# Protein disulfide-isomerase A5 (Pdia5) in Mus musculus (entries 1 to 154 of 308)

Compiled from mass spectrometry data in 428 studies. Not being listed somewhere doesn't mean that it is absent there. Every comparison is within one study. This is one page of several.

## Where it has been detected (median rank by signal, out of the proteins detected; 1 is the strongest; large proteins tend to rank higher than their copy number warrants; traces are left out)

* Paneth cells (Mus musculus with Salmonella enterica): rank 280 of 4600 (1 study)
* Paneth cells: rank 280 of 4600 (1 study)
* colon epithelial cells: rank 380 of 5800 (4 studies, 300 to 470)
* lacrimal gland: rank 200 of 1500 (1 study)
* intestinal crypts: rank 350 of 4100 (1 study)
* lymph node fibroblastic reticular cells: rank 300 of 2800 (1 study)
* colon epithelium (Mus musculus with Citrobacter rodentium): rank 460 of 6300 (1 study)
* sublingual gland: rank 420 of 3900 (1 study)
* intestinal epithelial cells: rank 620 of 7300 (1 study)
* proximal colon: rank 570 of 5900 (1 study)
* GT1-7 cells: rank 460 of 3700 (1 study)
* cardiac endothelial cells: rank 360 of 2100 (1 study)
* pericytes: rank 600 of 5000 (1 study)
* lung fibroblasts: rank 730 of 7100 (1 study)
* glomerular endothelial cells: rank 570 of 4000 (1 study)
* liver: rank 610 of 4500 (96 studies, middle half 440 to 760)
* liver endothelial cells: rank 610 of 4100 (1 study)
* hepatocytes: rank 690 of 5300 (4 studies, 290 to 1700)
* distal colon: rank 790 of 6000 (1 study)
* glomeruli: rank 1000 of 9700 (1 study)
* colon secretory progenitor cells: rank 380 of 1100 (1 study)
* testis: rank 800 of 5200 (9 studies, middle half 620 to 980)
* primary hepatocytes: rank 800 of 4900 (2 studies, 510 to 1100)
* calvarial osteoblasts: rank 810 of 4800 (1 study)
* large intestine: rank 990 of 7300 (1 study)
* posterior presomitic mesoderm: rank 1100 of 7400 (1 study)
* cecum: rank 860 of 4200 (1 study)
* pancreatic epithelial cells: rank 980 of 5400 (1 study)
* skin fibroblasts: rank 1000 of 5400 (1 study)
* peritoneal macrophages: rank 1200 of 6800 (1 study)
* liver sinusoidal endothelial cells: rank 1100 of 6500 (1 study)
* colon absorptive progenitor cells: rank 590 of 1600 (1 study)
* tenocytes: rank 1100 of 6200 (1 study)
* hepatoma cells: rank 1400 of 8600 (1 study)
* pancreatic islets: rank 1100 of 5900 (5 studies, 750 to 1700)
* embryonic fibroblasts: rank 1200 of 6400 (23 studies, middle half 790 to 1600)
* ileum: rank 1200 of 6100 (1 study)
* colon: rank 930 of 3400 (11 studies, middle half 650 to 1400)
* MII oocytes: rank 1200 of 5200 (3 studies, 1100 to 1300)
* colon enterocytes: rank 630 of 1500 (1 study)
* pancreas: rank 1100 of 4800 (4 studies, 230 to 1600)
* fibroblasts: rank 1300 of 6400 (2 studies, 530 to 2100)
* intestinal organoids: rank 1200 of 5300 (2 studies, 780 to 1700)
* kidney glomerulus: rank 1600 of 8800 (1 study)
* colon (Mus musculus with Citrobacter rodentium): rank 1200 of 4700 (1 study)
* E0771 cells: rank 1300 of 6000 (1 study)
* anterior presomitic mesoderm: rank 1500 of 7500 (1 study)
* podocytes: rank 1300 of 5500 (2 studies, 800 to 1800)
* hepatocellular carcinoma tumor: rank 590 of 1100 (1 study)
* late 1-cell embryo: rank 1300 of 5200 (2 studies, 1300 to 1400)
* cardiac outflow tract: rank 1400 of 6200 (1 study)
* ovary: rank 1500 of 6900 (2 studies, 1400 to 1600)
* blastocyst: rank 1300 of 4400 (3 studies, 1000 to 1800)
* colonic mucus: rank 740 of 1500 (1 study)
* lung neutrophils: rank 1200 of 3800 (1 study)
* pancreatic cancer organoids: rank 1400 of 5100 (1 study)
* MEF cells: rank 1400 of 5100 (1 study)
* submandibular gland: rank 1200 of 3900 (1 study)
* ML-1 cells: rank 1700 of 7000 (1 study)
* skin: rank 1100 of 2700 (3 studies, 810 to 2500)
* somites: rank 1800 of 7500 (1 study)
* glomerulus: rank 1500 of 5100 (4 studies, 1100 to 2400)
* cerebral microvessels: rank 990 of 2300 (1 study)
* sperm: rank 1300 of 4200 (3 studies, 700 to 1600)
* granulosa cells: rank 1200 of 3200 (1 study)
* small intestine epithelium: rank 1400 of 4200 (2 studies, 1300 to 1500)
* gastric epithelial cells: rank 1400 of 4400 (1 study)
* Y1 cells: rank 1300 of 3400 (1 study)
* mIMCD-3 cells: rank 1600 of 5100 (2 studies, 1200 to 2000)
* kidney medullary cells: rank 1500 of 4200 (1 study)
* peritoneal exudate cells: rank 1600 of 4700 (1 study)
* tendon: rank 1300 of 3000 (2 studies)
* cancer-associated fibroblasts: rank 1800 of 5500 (1 study)
* aorta: rank 1600 of 4400 (3 studies, 1500 to 1600)
* thoracic aorta: rank 2200 of 7900 (1 study)
* CLU177 cells: rank 1600 of 4100 (1 study)
* stomach: rank 2200 of 7700 (3 studies, 2000 to 2400)
* spermatogonia: rank 1900 of 5900 (2 studies, 1400 to 2400)
* NIH-3T3 cells: rank 1800 of 4900 (7 studies, 550 to 2900)
* bone marrow inflammatory monocytes: rank 2100 of 6700 (1 study)
* liver-recruited macrophages: rank 1800 of 4600 (1 study)
* oocytes: rank 1600 of 3600 (4 studies, 1200 to 3900)
* lung: rank 2000 of 6000 (16 studies, middle half 1800 to 2500)
* small intestine: rank 2000 of 6000 (2 studies, 1800 to 2300)
* microglia: rank 2100 of 6100 (8 studies, middle half 1700 to 2300)
* spermatocytes: rank 2200 of 7000 (1 study)
* superior mesenteric artery: rank 1300 of 2400 (1 study)
* blood progenitor cells: rank 2400 of 8300 (1 study)
* Neuro-2a cells: rank 2300 of 6900 (3 studies, 1400 to 3300)
* mesangial cells: rank 1600 of 3500 (1 study)
* late 2-cell embryo: rank 2000 of 5200 (2 studies, 1900 to 2200)
* C2C12 myotubes: rank 2100 of 5400 (2 studies, 1800 to 2400)
* full-grown oocytes: rank 1800 of 3800 (2 studies, 1100 to 2400)
* intestine: rank 2500 of 7800 (2 studies, 1200 to 3900)
* alveolar type 2 cells: rank 1800 of 3700 (1 study)
* MIN6 cells: rank 2200 of 5600 (2 studies, 1200 to 3200)
* LLC cells: rank 2100 of 5500 (1 study)
* reprogrammed hepatocytes: rank 1800 of 3800 (1 study)
* oocytes and preimplantation embryos: rank 1500 of 2600 (1 study)
* retina: rank 2500 of 7300 (3 studies, 1600 to 3700)
* Hepa 1-6 cells: rank 2300 of 6100 (2 studies, 2000 to 2600)
* 1-cell embryo: rank 1500 of 2500 (1 study)
* forepaw: rank 1800 of 3500 (1 study)
* epididymal white adipose tissue: rank 2200 of 5500 (4 studies, 1400 to 3100)
* cortical astrocytes: rank 2400 of 6500 (1 study)
* embryo: rank 2200 of 5400 (2 studies, 1200 to 3300)
* kidney: rank 2300 of 5700 (21 studies, middle half 2000 to 2600)
* fetal liver HSPCs: rank 1900 of 3800 (1 study)
* visceral adipose tissue: rank 2900 of 8700 (1 study)
* subcutaneous adipose tissue: rank 2500 of 6200 (2 studies, 1700 to 3200)
* MH22a cells: rank 2500 of 6300 (1 study)
* pulmonary artery smooth muscle cells: rank 1500 of 2200 (1 study)
* jejunum: rank 2300 of 5400 (3 studies, 1700 to 2600)
* spleen: rank 2700 of 7500 (9 studies, middle half 2300 to 3000)
* sciatic nerve: rank 2600 of 6400 (5 studies, 1200 to 4500)
* embryo head: rank 2800 of 7400 (1 study)
* spinal cord macrophages: rank 3000 of 8400 (1 study)
* dorsal root ganglion: rank 3000 of 7900 (3 studies, 1300 to 3100)
* spinal cord stem cell cultures: rank 2400 of 4900 (1 study)
* bEnd.3 cells: rank 2500 of 5600 (1 study)
* B16 cells: rank 2500 of 5600 (1 study)
* Pfa1 cells: rank 2200 of 4100 (1 study)
* peritoneal mast cells: rank 2400 of 4700 (1 study)
* subcutaneous white adipose tissue: rank 2700 of 6100 (3 studies, 2600 to 3800)
* 3T3-L1 adipocytes: rank 1900 of 3000 (1 study)
* iKras PDAC cells: rank 2600 of 5100 (1 study)
* lens: rank 2000 of 3200 (1 study)
* neural stem cells: rank 2900 of 6500 (2 studies, 1400 to 4400)
* lung tumor: rank 2700 of 5500 (1 study)
* pancreatic ductal adenocarcinoma xenograft (Homo sapiens with Mus musculus): rank 1900 of 2800 (1 study)
* C2C12 cells: rank 2800 of 6100 (2 studies, 2800 to 2900)
* adipose tissue: rank 3000 of 6500 (1 study)
* pluripotent stem cells: rank 3100 of 7000 (1 study)
* cultured microglia: rank 3100 of 7000 (1 study)
* pancreatic cancer cells: rank 3100 of 7100 (1 study)
* Ba/F3 cells: rank 2600 of 4900 (1 study)
* back skin: rank 2300 of 3600 (1 study)
* bone marrow monocytes: rank 2400 of 4100 (1 study)
* preosteoclasts: rank 2800 of 5600 (1 study)
* embryonic stem cells: rank 2700 of 5000 (19 studies, middle half 2000 to 3100)
* round spermatids: rank 3000 of 6100 (2 studies, 2300 to 3700)
* skeletal muscle: rank 3100 of 6500 (3 studies, 1800 to 4200)
* heart: rank 3000 of 6200 (4 studies, 2000 to 3300)
* diaphragm: rank 3000 of 6100 (1 study)
* hematopoietic progenitor cells: rank 3200 of 6600 (1 study)
* right atrium: rank 2900 of 5500 (2 studies, 2800 to 3000)
* paw skin: rank 3300 of 6900 (2 studies, 3100 to 3400)
* BV-2 cells: rank 3100 of 6200 (3 studies, 2000 to 3300)
* IMG microglial cells: rank 3500 of 7700 (2 studies, 3100 to 3800)
* gastruloids: rank 2800 of 5000 (1 study)
* CGR8 cells: rank 3100 of 6000 (1 study)
* brown adipose tissue: rank 3100 of 6000 (5 studies, 2200 to 3500)
* head: rank 3000 of 5800 (1 study)
* neocortex: rank 2900 of 5100 (1 study)